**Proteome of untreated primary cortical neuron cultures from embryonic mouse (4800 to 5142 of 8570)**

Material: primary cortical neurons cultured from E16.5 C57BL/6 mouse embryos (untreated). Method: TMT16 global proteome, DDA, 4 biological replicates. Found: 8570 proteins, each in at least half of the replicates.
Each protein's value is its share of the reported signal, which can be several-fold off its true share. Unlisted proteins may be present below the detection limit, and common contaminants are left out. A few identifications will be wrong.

4800. Gtf3c3 – General transcription factor IIIC, polypeptide 3	40 ppm
4801. Ccdc85c – Coiled-coil domain-containing protein 85C	40 ppm
4802. Trappc6b – Trafficking protein particle complex subunit 6B	40 ppm
4803. Gorab – RAB6-interacting golgin	40 ppm
4804. Arpp19 – cAMP-regulated phosphoprotein 19	40 ppm
4805. Commd2 – COMM domain-containing protein 2	40 ppm
4806. Ppp2r1b – Serine/threonine-protein phosphatase 2A 65 kDa regulatory subunit A beta isoform	40 ppm
4807. Acox3 – Peroxisomal acyl-coenzyme A oxidase 3	40 ppm
4808. Kcnh7 – Voltage-gated inwardly rectifying potassium channel KCNH7	40 ppm
4809. Fosb – Protein FosB	40 ppm
4810. Pias2 – E3 SUMO-protein ligase PIAS2	40 ppm
4811. Tax1bp3 – Tax1-binding protein 3	40 ppm
4812. Stx18 – Syntaxin-18	40 ppm
4813. Hif1an – Hypoxia-inducible factor 1-alpha inhibitor	40 ppm
4814. Tp53bp2 – Apoptosis-stimulating of p53 protein 2	40 ppm
4815. Slc6a6 – Sodium- and chloride-dependent taurine transporter	40 ppm
4816. Ubr7 – Putative E3 ubiquitin-protein ligase UBR7	40 ppm
4817. Serpini1 – Neuroserpin	40 ppm
4818. Cpne6 – Copine-6	40 ppm
4819. Ssr4 – Translocon-associated protein subunit delta	40 ppm
4820. Cplx3 – Complexin-3	40 ppm
4821. Eif2b5 – Translation initiation factor eIF2B subunit epsilon	40 ppm
4822. Tmem106b – Transmembrane protein 106B	40 ppm
4823. Cst3 – Cystatin-C	40 ppm
4824. Ace – Angiotensin-converting enzyme	40 ppm
4825. Abcb10 – ATP-binding cassette sub-family B member 10, mitochondrial	40 ppm
4826. St7 – Suppressor of tumorigenicity 7 protein	40 ppm
4827. Ptpro – Receptor-type tyrosine-protein phosphatase O	40 ppm
4828. Itpka – Inositol-trisphosphate 3-kinase A	40 ppm
4829. Polr3f – DNA-directed RNA polymerase III subunit RPC6	40 ppm
4830. Gpc6 – Glypican-6	40 ppm
4831. Rgs3 – Regulator of G-protein signaling 3	40 ppm
4832. Golph3l – Golgi phosphoprotein 3-like	40 ppm
4833. Znf48 – Zinc finger protein 48	40 ppm
4834. Usp43 – Ubiquitin carboxyl-terminal hydrolase 43	40 ppm
4835. Tmem245 – Transmembrane protein 245	40 ppm
4836. Nkap – NF-kappa-B-activating protein	40 ppm
4837. Casc3 – Protein CASC3	39 ppm
4838. Fos – Protein c-Fos	39 ppm
4839. Tnks – Poly [ADP-ribose] polymerase tankyrase-1	39 ppm
4840. Tle1 – Transducin-like enhancer protein 1	39 ppm
4841. Aven – Cell death regulator Aven	39 ppm
4842. Fam76b – Protein FAM76B	39 ppm
4843. Rsrc2 – Arginine/serine-rich coiled-coil protein 2	39 ppm
4844. Enoph1 – Enolase-phosphatase E1	39 ppm
4845. Ddhd2 – Triacylglycerol hydrolase DDHD2	39 ppm
4846. Actl6a – Actin-like protein 6A	39 ppm
4847. Scn8a – Sodium channel protein type 8 subunit alpha	39 ppm
4848. Zfp334 – Zinc finger protein 334	39 ppm
4849. Mrps6 – Small ribosomal subunit protein bS6m	39 ppm
4850. Ddx20 – Probable ATP-dependent RNA helicase DDX20	39 ppm
4851. Sp4 – Transcription factor Sp4	39 ppm
4852. Dhrs13 – Dehydrogenase/reductase SDR family member 13	39 ppm
4853. Rgs6 – Regulator of G-protein signaling 6	39 ppm
4854. Bloc1s4 – Biogenesis of lysosome-related organelles complex 1 subunit 4	39 ppm
4855. Per1 – Period circadian protein homolog 1	39 ppm
4856. Prrt4 – Proline-rich transmembrane protein 4	39 ppm
4857. Pfdn4 – Prefoldin subunit 4	39 ppm
4858. Ntn1 – Netrin-1	39 ppm
4859. Ybx2 – Y-box-binding protein 2	39 ppm
4860. Polrmt – DNA-directed RNA polymerase, mitochondrial	39 ppm
4861. Ephb1 – Ephrin type-B receptor 1	39 ppm
4862. Triap1 – TP53-regulated inhibitor of apoptosis 1	39 ppm
4863. Macrod1 – ADP-ribose glycohydrolase MACROD1	39 ppm
4864. Kri1 – Protein KRI1 homolog	39 ppm
4865. Pip4p2 – Type 2 phosphatidylinositol 4,5-bisphosphate 4-phosphatase	39 ppm
4866. Sumo2 – Small ubiquitin-related modifier 2	39 ppm
4867. Twf2 – Twinfilin-2	39 ppm
4868. Cwc25 – Pre-mRNA-splicing factor CWC25 homolog	39 ppm
4869. Pex26 – Peroxisome assembly protein 26	39 ppm
4870. Unc5d – Netrin receptor UNC5D	39 ppm
4871. Plppr2 – Phospholipid phosphatase-related protein type 2	39 ppm
4872. Med8 – Mediator of RNA polymerase II transcription subunit 8	39 ppm
4873. Nubp1 – Cytosolic Fe-S cluster assembly factor NUBP1	39 ppm
4874. Nr4a1 – Nuclear receptor subfamily 4 group A member 1	39 ppm
4875. Usp33 – Ubiquitin carboxyl-terminal hydrolase 33	39 ppm
4876. Kcnq2 – Potassium voltage-gated channel subfamily KQT member 2	39 ppm
4877. Sh3bp5l – SH3 domain-binding protein 5-like	39 ppm
4878. Cnot11 – CCR4-NOT transcription complex subunit 11	39 ppm
4879. Thtpa – Thiamine-triphosphatase	39 ppm
4880. Rab15 – Ras-related protein Rab-15	39 ppm
4881. B3galt6 – Beta-1,3-galactosyltransferase 6	39 ppm
4882. Ccdc92b – Coiled-coil domain containing 92B	39 ppm
4883. Tmem143 – Transmembrane protein 143	39 ppm
4884. Prkaa1 – 5'-AMP-activated protein kinase catalytic subunit alpha-1	39 ppm
4885. Ddx56 – Probable ATP-dependent RNA helicase DDX56	39 ppm
4886. Amigo1 – Amphoterin-induced protein 1	39 ppm
4887. Gla – Alpha-galactosidase A	39 ppm
4888. Nt5dc2 – 5'-nucleotidase domain containing 2	39 ppm
4889. Cps1 – Carbamoyl-phosphate synthase [ammonia], mitochondrial	39 ppm
4890. Micos13 – MICOS complex subunit MIC13	39 ppm
4891. Wipi2 – WD repeat domain phosphoinositide-interacting protein 2	39 ppm
4892. Lyrm4 – LYR motif-containing protein 4	39 ppm
4893. Fhod3 – FH1/FH2 domain-containing protein 3	39 ppm
4894. Ftsj3 – pre-rRNA 2'-O-ribose RNA methyltransferase FTSJ3	39 ppm
4895. Rgl2 – Ral guanine nucleotide dissociation stimulator-like 2	39 ppm
4896. Igfbpl1 – Insulin-like growth factor-binding protein-like 1	38 ppm
4897. Rhot2 – Mitochondrial Rho GTPase 2	38 ppm
4898. Znf592 – Zinc finger protein 592	38 ppm
4899. H2az2/H2az1 – Histone H2A.V	38 ppm
4900. Bccip – BRCA2 and CDKN1A-interacting protein	38 ppm
4901. Ttc27 – Tetratricopeptide repeat protein 27	38 ppm
4902. Sos2 – Son of sevenless homolog 2	38 ppm
4903. Plekho1 – Pleckstrin homology domain-containing family O member 1	38 ppm
4904. Qtrt1 – Queuine tRNA-ribosyltransferase catalytic subunit 1	38 ppm
4905. Map3k12 – Mitogen-activated protein kinase kinase kinase 12	38 ppm
4906. Spg21 – Maspardin	38 ppm
4907. Gfra1 – GDNF family receptor alpha-1	38 ppm
4908. Ociad2 – OCIA domain-containing protein 2	38 ppm
4909. Nup88 – Nuclear pore complex protein Nup88	38 ppm
4910. Dixdc1 – Dixin	38 ppm
4911. Tomm5 – Mitochondrial import receptor subunit TOM5 homolog	38 ppm
4912. Mroh1 – Maestro heat-like repeat-containing protein family member 1	38 ppm
4913. Pdcl – Phosducin-like protein	38 ppm
4914. Iscu – Iron-sulfur cluster assembly enzyme ISCU	38 ppm
4915. Msl1 – Male-specific lethal 1 homolog	38 ppm
4916. Gabra2 – Gamma-aminobutyric acid receptor subunit alpha-2	38 ppm
4917. Rpp30 – Ribonuclease P protein subunit p30	38 ppm
4918. Fads1 – Acyl-CoA (8-3)-desaturase	38 ppm
4919. Gtf2h1 – General transcription factor IIH subunit 1	38 ppm
4920. Micos10 – MICOS complex subunit Mic10	38 ppm
4921. Fam131b – Protein FAM131B	38 ppm
4922. Rc3h2 – Roquin-2	38 ppm
4923. Yy1 – Transcriptional repressor protein YY1	38 ppm
4924. Chd6 – Chromodomain-helicase-DNA-binding protein 6	38 ppm
4925. Rps29 – Small ribosomal subunit protein uS14	38 ppm
4926. F8a1 – 40-kDa huntingtin-associated protein	38 ppm
4927. Ulk3 – Serine/threonine-protein kinase ULK3	38 ppm
4928. Amz2 – Archaemetzincin-2	38 ppm
4929. Cox7a2 – Cytochrome c oxidase subunit 7A2, mitochondrial	38 ppm
4930. Clec2l – C-type lectin domain family 2 member L	38 ppm
4931. Comt – Catechol O-methyltransferase	38 ppm
4932. Obi1 – ORC ubiquitin ligase 1	38 ppm
4933. Ogfod1 – Prolyl 3-hydroxylase OGFOD1	38 ppm
4934. Usp25 – Ubiquitin carboxyl-terminal hydrolase 25	38 ppm
4935. Lmcd1 – LIM and cysteine-rich domains protein 1	38 ppm
4936. Slc27a1 – Long-chain fatty acid transport protein 1	38 ppm
4937. Rims4 – Regulating synaptic membrane exocytosis protein 4	38 ppm
4938. Ccdc134 – Coiled-coil domain-containing protein 134	38 ppm
4939. Cabin1 – Calcineurin-binding protein cabin-1	38 ppm
4940. Tle4 – Transducin-like enhancer protein 4	38 ppm
4941. Trmu – Mitochondrial tRNA-specific 2-thiouridylase 1	38 ppm
4942. Polr1d – DNA-directed RNA polymerases I and III subunit RPAC2	38 ppm
4943. Eif2d – Eukaryotic translation initiation factor 2D	38 ppm
4944. Cobl – Protein cordon-bleu	38 ppm
4945. Itpkc – Inositol-trisphosphate 3-kinase C	38 ppm
4946. Dhcr7 – 7-dehydrocholesterol reductase	38 ppm
4947. Rcor1 – REST corepressor 1	38 ppm
4948. Uap1l1 – UDP-N-acetylhexosamine pyrophosphorylase-like protein 1	38 ppm
4949. Ercc3 – General transcription and DNA repair factor IIH helicase/translocase subunit XPB	38 ppm
4950. Emsy – BRCA2-interacting transcriptional repressor EMSY	38 ppm
4951. Oxnad1 – Oxidoreductase NAD-binding domain-containing protein 1	38 ppm
4952. Neurod2 – Neurogenic differentiation factor 2	38 ppm
4953. Nudt16l1 – Tudor-interacting repair regulator protein	38 ppm
4954. Arl6ip4 – ADP-ribosylation factor-like protein 6-interacting protein 4	38 ppm
4955. Hmbox1 – Homeobox-containing protein 1	38 ppm
4956. Mfn1 – Mitofusin-1	38 ppm
4957. Tmem94 – Transmembrane protein 94	38 ppm
4958. Sobp – Sine oculis-binding protein homolog	38 ppm
4959. Slc7a14 – Solute carrier family 7 member 14	37 ppm
4960. Dpy30 – Protein dpy-30 homolog	37 ppm
4961. Qpct – Glutaminyl-peptide cyclotransferase	37 ppm
4962. Tbl3 – Transducin beta-like protein 3	37 ppm
4963. Ndfip1 – NEDD4 family-interacting protein 1	37 ppm
4964. Meis2 – Homeobox protein Meis2	37 ppm
4965. Q80X32 – UPF0461 protein C5orf24 homolog	37 ppm
4966. Rida – 2-iminobutanoate/2-iminopropanoate deaminase	37 ppm
4967. Slc8a3 – Sodium/calcium exchanger 3	37 ppm
4968. Slc30a7 – Zinc transporter 7	37 ppm
4969. Hdhd3 – Haloacid dehalogenase-like hydrolase domain-containing protein 3	37 ppm
4970. Gspt2 – Eukaryotic peptide chain release factor GTP-binding subunit ERF3B	37 ppm
4971. Tecpr2 – Tectonin beta-propeller repeat containing 2	37 ppm
4972. Q9D937 – Uncharacterized protein C11orf98 homolog	37 ppm
4973. Rybp – RING1 and YY1-binding protein	37 ppm
4974. Rab33b – Ras-related protein Rab-33B	37 ppm
4975. AW551984 – von Willebrand factor A domain-containing protein 5A	37 ppm
4976. Ntng2 – Netrin-G2	37 ppm
4977. Prickle1 – Prickle-like protein 1	37 ppm
4978. Rasgrp2 – RAS guanyl-releasing protein 2	37 ppm
4979. Lrp11 – Low-density lipoprotein receptor-related protein 11	37 ppm
4980. Riok3 – Serine/threonine-protein kinase RIO3	37 ppm
4981. Tmub2 – Transmembrane and ubiquitin-like domain-containing protein 2	37 ppm
4982. Efnb3 – Ephrin-B3	37 ppm
4983. Mafg – Transcription factor MafG	37 ppm
4984. Chn2 – Chimaerin	37 ppm
4985. Alad – Delta-aminolevulinic acid dehydratase	37 ppm
4986. D17h6s53e – Uncharacterized protein C6orf47 homolog	37 ppm
4987. Kif26b – Kinesin-like protein KIF26B	37 ppm
4988. Mboat2 – Membrane-bound glycerophospholipid O-acyltransferase 2	37 ppm
4989. Scn1a – Sodium channel protein type 1 subunit alpha	37 ppm
4990. Ebag9 – Receptor-binding cancer antigen expressed on SiSo cells	37 ppm
4991. Ankrd13d – Ankyrin repeat domain-containing protein 13D	37 ppm
4992. Syt6 – Synaptotagmin-6	37 ppm
4993. Gria3 – Glutamate receptor	37 ppm
4994. Rab3ip – Rab-3A-interacting protein	37 ppm
4995. Triobp – TRIO and F-actin-binding protein	37 ppm
4996. Rfx5 – DNA-binding protein Rfx5	37 ppm
4997. C2cd4c – C2 calcium-dependent domain-containing protein 4C	37 ppm
4998. Ppcs – Phosphopantothenate--cysteine ligase	37 ppm
4999. Efcab14 – EF-hand calcium-binding domain-containing protein 14	37 ppm
5000. Sap130 – Histone deacetylase complex subunit SAP130	37 ppm
5001. Pbdc1 – Protein PBDC1	37 ppm
5002. Marcksl1 – MARCKS-related protein	37 ppm
5003. Sepsecs – O-phosphoseryl-tRNA(Sec) selenium transferase	37 ppm
5004. Cd81 – CD81 antigen	37 ppm
5005. Sdc1 – Syndecan-1	37 ppm
5006. Chpf2 – Hexosyltransferase	37 ppm
5007. Fads2 – Acyl-CoA 6-desaturase	37 ppm
5008. Clec16a – Protein CLEC16A	37 ppm
5009. Kat6a – Histone acetyltransferase KAT6A	37 ppm
5010. Mrpl48 – Large ribosomal subunit protein mL48	37 ppm
5011. Akt2 – RAC-beta serine/threonine-protein kinase	37 ppm
5012. Xpnpep3 – Xaa-Pro aminopeptidase 3	37 ppm
5013. Tsc22d1 – TSC22 domain family protein 1	37 ppm
5014. Coch – Cochlin	37 ppm
5015. Kifc2 – Kinesin-like protein KIFC2	37 ppm
5016. Wdr75 – WD repeat-containing protein 75	37 ppm
5017. Abcd2 – ATP-binding cassette sub-family D member 2	37 ppm
5018. Snx8 – Sorting nexin-8	37 ppm
5019. Wiz – Protein Wiz	37 ppm
5020. Imp3 – U3 small nucleolar ribonucleoprotein protein IMP3	36 ppm
5021. Nsmce3 – Non-structural maintenance of chromosomes element 3 homolog	36 ppm
5022. Sirt1 – NAD-dependent protein deacetylase sirtuin-1	36 ppm
5023. Ttll7 – Tubulin polyglutamylase TTLL7	36 ppm
5024. Igsf9b – Protein turtle homolog B	36 ppm
5025. Cd1d1/Cd1d2 – Antigen-presenting glycoprotein CD1d1	36 ppm
5026. H2bc7/Hist1h2bp/H2bc1 – Histone H2B type 1-F/J/L	36 ppm
5027. Cpne5 – Copine-5	36 ppm
5028. Pam16 – Mitochondrial import inner membrane translocase subunit TIM16	36 ppm
5029. Tprkb – EKC/KEOPS complex subunit Tprkb	36 ppm
5030. Rela – Transcription factor p65	36 ppm
5031. Slc25a19 – Mitochondrial thiamine pyrophosphate carrier	36 ppm
5032. Exosc8 – Exosome complex component RRP43	36 ppm
5033. Asb1 – Ankyrin repeat and SOCS box protein 1	36 ppm
5034. Arx – Homeobox protein ARX	36 ppm
5035. Tmed7 – Transmembrane emp24 domain-containing protein 7	36 ppm
5036. Slc25a42 – Mitochondrial coenzyme A transporter SLC25A42	36 ppm
5037. Zfp358 – Zinc finger protein 358	36 ppm
5038. Otulin – Ubiquitin thioesterase otulin	36 ppm
5039. Atg101 – Autophagy-related protein 101	36 ppm
5040. Tmem205 – Transmembrane protein 205	36 ppm
5041. Tmtc4 – Protein O-mannosyl-transferase TMTC4	36 ppm
5042. Mcc – Mutated in colorectal cancers	36 ppm
5043. Kifc3 – Kinesin-like protein KIFC3	36 ppm
5044. Galnt1 – Polypeptide N-acetylgalactosaminyltransferase 1	36 ppm
5045. Urgcp – Up-regulator of cell proliferation	36 ppm
5046. Plekhm3 – Pleckstrin homology domain-containing family M member 3	36 ppm
5047. Ttc9c – Tetratricopeptide repeat protein 9C	36 ppm
5048. Spryd7 – SPRY domain-containing protein 7	36 ppm
5049. Mef2d – Myocyte-specific enhancer factor 2D	36 ppm
5050. Ralgapa2 – Ral GTPase-activating protein subunit alpha-2	36 ppm
5051. P4htm – Transmembrane prolyl 4-hydroxylase	36 ppm
5052. Sh3d19 – SH3 domain-containing protein 19	36 ppm
5053. Fam20c – Extracellular serine/threonine protein kinase FAM20C	36 ppm
5054. Hivep2 – Transcription factor HIVEP2	36 ppm
5055. Reep1 – Receptor expression-enhancing protein 1	36 ppm
5056. Nfrkb – Nuclear factor related to kappa-B-binding protein	36 ppm
5057. Cdyl2 – Chromodomain Y-like protein 2	36 ppm
5058. Ric8b – Chaperone Ric-8B	36 ppm
5059. Tsc22d2 – TSC22 domain family protein 2	36 ppm
5060. Sema3e – Semaphorin-3E	36 ppm
5061. Atraid – All-trans retinoic acid-induced differentiation factor	36 ppm
5062. Adck1 – AarF domain-containing protein kinase 1	36 ppm
5063. Npnt – Nephronectin	36 ppm
5064. Ints5 – Integrator complex subunit 5	36 ppm
5065. Neb – Nebulin	36 ppm
5066. Znf280c – Zinc finger protein 280C	36 ppm
5067. Frmd5 – FERM domain-containing protein 5	36 ppm
5068. Snx10 – Sorting nexin-10	36 ppm
5069. Mob2 – MOB kinase activator 2	36 ppm
5070. Rragc – Ras-related GTP-binding protein C	36 ppm
5071. Mrps28 – Small ribosomal subunit protein bS1m	36 ppm
5072. Pomgnt1 – Protein O-linked-mannose beta-1,2-N-acetylglucosaminyltransferase 1	36 ppm
5073. Bag4 – BAG family molecular chaperone regulator 4	36 ppm
5074. Camk1g – Calcium/calmodulin-dependent protein kinase type 1G	35 ppm
5075. Magee2 – MAGE family member E2	35 ppm
5076. Slc35f3 – Solute carrier family 35, member F3	35 ppm
5077. Scamp3 – Secretory carrier-associated membrane protein 3	35 ppm
5078. Pwwp3a – PWWP domain-containing DNA repair factor 3A	35 ppm
5079. Uri1 – Unconventional prefoldin RPB5 interactor	35 ppm
5080. Hmg20a – High mobility group protein 20A	35 ppm
5081. Mcmbp – Mini-chromosome maintenance complex-binding protein	35 ppm
5082. Polr3d – DNA-directed RNA polymerase III subunit RPC4	35 ppm
5083. Smc4 – Structural maintenance of chromosomes protein 4	35 ppm
5084. Ldb1 – LIM domain-binding protein 1	35 ppm
5085. Chmp3 – Charged multivesicular body protein 3	35 ppm
5086. Kin – DNA/RNA-binding protein KIN17	35 ppm
5087. Nckap5l – Nck-associated protein 5-like	35 ppm
5088. Rnf181 – E3 ubiquitin-protein ligase RNF181	35 ppm
5089. Mapkap1 – Target of rapamycin complex 2 subunit MAPKAP1	35 ppm
5090. Ipo13 – Importin-13	35 ppm
5091. Kdm4b – Lysine-specific demethylase 4B	35 ppm
5092. Mrps18b – Small ribosomal subunit protein mS40	35 ppm
5093. Zdhhc8 – Palmitoyltransferase ZDHHC8	35 ppm
5094. Eny2 – Transcription and mRNA export factor ENY2	35 ppm
5095. Tbc1d15 – TBC1 domain family member 15	35 ppm
5096. Kat7 – Histone acetyltransferase KAT7	35 ppm
5097. Kcnma1 – Calcium-activated potassium channel subunit alpha-1	35 ppm
5098. Npdc1 – Neural proliferation differentiation and control protein 1	35 ppm
5099. Urb1 – Nucleolar pre-ribosomal-associated protein 1	35 ppm
5100. Zdhhc5 – Palmitoyltransferase ZDHHC5	35 ppm
5101. Ttc9b – Tetratricopeptide repeat protein 9B	35 ppm
5102. Pik3cd – Phosphatidylinositol 4,5-bisphosphate 3-kinase catalytic subunit delta isoform	35 ppm
5103. Bloc1s1 – Biogenesis of lysosome-related organelles complex 1 subunit 1	35 ppm
5104. Meaf6 – Chromatin modification-related protein MEAF6	35 ppm
5105. Mpdz – Multiple PDZ domain protein	35 ppm
5106. Eeig2 – EEIG family member 2	35 ppm
5107. Tasp1 – Threonine aspartase 1	35 ppm
5108. Mcm5 – DNA replication licensing factor MCM5	35 ppm
5109. Dnajc18 – DnaJ homolog subfamily C member 18	35 ppm
5110. Tor1a – Torsin-1A	35 ppm
5111. Numb – Protein numb homolog	35 ppm
5112. Prpf38a – Pre-mRNA-splicing factor 38A	35 ppm
5113. Mad2l1bp – MAD2L1-binding protein	35 ppm
5114. Mapkapk2/Mapkapk3 – MAP kinase-activated protein kinase 2	35 ppm
5115. Pik3c2a – Phosphatidylinositol 4-phosphate 3-kinase C2 domain-containing subunit alpha	35 ppm
5116. Depdc5 – GATOR1 complex protein DEPDC5	35 ppm
5117. Xpr1 – Solute carrier family 53 member 1	35 ppm
5118. Elmod2 – ELMO domain-containing protein 2	35 ppm
5119. Fras1 – Extracellular matrix organizing protein FRAS1	35 ppm
5120. Smg5 – Nonsense-mediated mRNA decay factor SMG5	35 ppm
5121. Mrpl21 – Large ribosomal subunit protein bL21m	35 ppm
5122. Pdgfa – Platelet-derived growth factor subunit A	35 ppm
5123. Cdk19 – Cyclin-dependent kinase 19	35 ppm
5124. Jagn1 – Protein jagunal homolog 1	35 ppm
5125. Ndfip2 – NEDD4 family-interacting protein 2	35 ppm
5126. Rsbn1 – Lysine-specific demethylase 9	35 ppm
5127. Keap1 – Kelch-like ECH-associated protein 1	34 ppm
5128. Vma12 – Vacuolar ATPase assembly protein VMA12	34 ppm
5129. Hgh1 – Protein HGH1 homolog	34 ppm
5130. Arhgap20 – Rho GTPase-activating protein 20	34 ppm
5131. Nek9 – Serine/threonine-protein kinase Nek9	34 ppm
5132. Tia1 – Cytotoxic granule associated RNA binding protein TIA1	34 ppm
5133. Ccdc174 – Coiled-coil domain-containing protein 174	34 ppm
5134. Ints14 – Integrator complex subunit 14	34 ppm
5135. Jag2 – Protein jagged-2	34 ppm
5136. Pcgf2 – Polycomb group RING finger protein 2	34 ppm
5137. Abcb6 – ATP-binding cassette sub-family B member 6	34 ppm
5138. Trpv2 – Transient receptor potential cation channel subfamily V member 2	34 ppm
5139. Coq8b – Atypical kinase COQ8B, mitochondrial	34 ppm
5140. Magee1 – Melanoma-associated antigen E1	34 ppm
5141. Timm17a – Mitochondrial import inner membrane translocase subunit Tim17-A	34 ppm
5142. Gnpda1 – Glucosamine-6-phosphate deaminase 1	34 ppm